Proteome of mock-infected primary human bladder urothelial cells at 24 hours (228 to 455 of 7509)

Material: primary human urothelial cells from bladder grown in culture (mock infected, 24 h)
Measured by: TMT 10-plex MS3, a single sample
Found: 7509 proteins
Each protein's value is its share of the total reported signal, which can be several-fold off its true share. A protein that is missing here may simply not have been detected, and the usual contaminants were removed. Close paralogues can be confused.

rank	gene	amount (%)
228	PKP3	0.057
229	ACO2	0.057
230	EIF2S2	0.057
231	HSPH1	0.057
232	RPL8	0.056
233	COPG1	0.056
234	H3C1	0.056
235	FAT1	0.056
236	EEF1D	0.056
237	PSMD12	0.055
238	PAFAH1B1	0.055
239	YARS1	0.055
240	EIF4G2	0.055
241	CAPN1	0.055
242	PSMC5	0.055
243	GLRX3	0.054
244	DARS1	0.054
245	EIF3B	0.054
246	PDHA1	0.054
247	PSAT1	0.054
248	MTHFD1	0.054
249	CAPNS1	0.053
250	UTP14A	0.053
251	TUBB6	0.053
252	MDH1	0.053
253	RPS10	0.053
254	TPM3	0.053
255	SF3B1	0.053
256	EIF3D	0.053
257	TUFM	0.052
258	ATP5F1C	0.052
259	GSN	0.052
260	TJP2	0.052
261	KIF5B	0.052
262	YWHAQ	0.052
263	GOLGA3	0.052
264	MVP	0.052
265	DHX15	0.052
266	S100A2	0.052
267	ANXA8L1	0.052
268	PREP	0.052
269	EIF4B	0.052
270	TMED2	0.052
271	RAD50	0.052
272	GMPS	0.052
273	PSMC1	0.052
274	RTCB	0.052
275	NOLC1	0.052
276	XPO1	0.051
277	ANXA5	0.051
278	SSB	0.051
279	IPO5	0.051
280	PPP2R1A	0.051
281	CD44	0.051
282	ESYT1	0.051
283	OLA1	0.051
284	HNRNPA3	0.051
285	HNRNPUL2	0.05
286	RPS19	0.05
287	NASP	0.05
288	RPL14	0.05
289	EPHA2	0.05
290	CORO1C	0.05
291	CTNNA1	0.05
292	SMC4	0.05
293	PDCD11	0.05
294	CNN2	0.05
295	CSE1L	0.05
296	RPL30	0.05
297	POLR1A	0.05
298	RUVBL2	0.05
299	TCERG1	0.05
300	ENO3	0.049
301	FAM83B	0.049
302	WDR1	0.049
303	CAPN2	0.049
304	NQO1	0.049
305	PCK2	0.049
306	ITGB1	0.049
307	BCAP31	0.049
308	RPL18A	0.049
309	FLNC	0.049
310	DLD	0.049
311	PDLIM5	0.049
312	PARP1	0.048
313	NDRG1	0.048
314	EGFR	0.048
315	ARHGDIB	0.048
316	KPNB1	0.048
317	VDAC1	0.048
318	ACACA	0.048
319	RPS4X	0.048
320	GLOD4	0.048
321	DGKA	0.048
322	ROCK1	0.047
323	DDX3X	0.047
324	RPS17	0.047
325	RPL34	0.047
326	ANXA3	0.047
327	HNRNPC	0.047
328	MYL12A	0.047
329	TRIM25	0.047
330	LAD1	0.047
331	RPL10A	0.047
332	PSTPIP2	0.047
333	CLIC1	0.047
334	DDX46	0.047
335	DNM1L	0.047
336	TARDBP	0.047
337	CTNNB1	0.046
338	SRP72	0.046
339	SRRM2	0.046
340	RPL10	0.046
341	PGM1	0.046
342	SERBP1	0.046
343	CKAP4	0.046
344	PGK2	0.046
345	RPS9	0.046
346	OGA	0.046
347	AP3B1	0.046
348	NACA	0.046
349	UPF1	0.046
350	HNRNPR	0.046
351	SMCHD1	0.046
352	FKBP5	0.046
353	SAE1	0.045
354	SF3B2	0.045
355	LRRFIP1	0.045
356	TWF1	0.045
357	AKAP12	0.045
358	CNOT1	0.045
359	HSD17B4	0.045
360	ARCN1	0.045
361	GFPT1	0.045
362	UGGT1	0.045
363	RPL13A	0.045
364	PPIB	0.045
365	PSMC2	0.045
366	USP14	0.045
367	CNDP2	0.044
368	ASCC3	0.044
369	RPL31	0.044
370	PABPC1	0.044
371	RPL13	0.044
372	PAICS	0.044
373	EEF1G	0.044
374	TOP1	0.044
375	MICALL1	0.044
376	SAFB	0.044
377	RPL7A	0.044
378	TOMM70	0.044
379	EIF3C	0.044
380	NSUN2	0.043
381	ACAT2	0.043
382	TOP2B	0.043
383	VPS13C	0.043
384	CKMT1A	0.043
385	NARS1	0.043
386	ARPC3	0.043
387	RPS6KA1	0.043
388	BTF3	0.043
389	ITGA2	0.042
390	TRIP11	0.042
391	LTA4H	0.042
392	SERPINB1	0.042
393	DDX5	0.042
394	DDX21	0.042
395	BZW1	0.042
396	RPS11	0.042
397	ACIN1	0.042
398	GLG1	0.042
399	KHDRBS1	0.042
400	RNF213	0.042
401	AFDN	0.042
402	EFTUD2	0.042
403	MAST4	0.042
404	RPL35A	0.042
405	VPS4B	0.042
406	MTREX	0.042
407	TACSTD2	0.042
408	ECPAS	0.042
409	OPTN	0.042
410	ABCE1	0.041
411	RPS7	0.041
412	CLIP1	0.041
413	POLR2A	0.041
414	NOMO2	0.041
415	PDHB	0.041
416	PGD	0.041
417	UBE2N	0.041
418	MYO5A	0.041
419	OPA1	0.041
420	CDH1	0.041
421	DDX17	0.041
422	AKAP9	0.041
423	NAP1L1	0.041
424	OXCT1	0.041
425	RPL17	0.041
426	CARS1	0.04
427	KHSRP	0.04
428	VAPA	0.04
429	RBMX	0.04
430	G6PD	0.04
431	RDX	0.04
432	TFRC	0.04
433	ARPC2	0.04
434	SLC25A5	0.04
435	METAP2	0.04
436	LARP1	0.04
437	ATP5PB	0.04
438	PCBP1	0.04
439	RPS5	0.04
440	CS	0.04
441	PLIN4	0.04
442	PTBP1	0.04
443	TP53BP1	0.04
444	ZYX	0.04
445	NUP98	0.04
446	EIF2S3	0.039
447	AGRN	0.039
448	SRRT	0.039
449	FAM83H	0.039
450	SCRIB	0.039
451	IGF2BP2	0.039
452	GCLC	0.039
453	HMGCS1	0.039
454	EIF3I	0.039
455	HNRNPUL1	0.039